## Cavia porcellus CNN1 Calponin

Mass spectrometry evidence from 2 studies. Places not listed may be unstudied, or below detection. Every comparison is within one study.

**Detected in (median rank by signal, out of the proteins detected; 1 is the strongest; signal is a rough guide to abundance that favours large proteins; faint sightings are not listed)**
- sclera [rank 3300 of 6100 (1 study)]
- choroid [rank 3700 of 6700 (1 study)]

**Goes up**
- aortic constriction plus isoproterenol heart failure vs sham control [left ventricle free wall of guinea pig hearts]: 2.2× (n=4)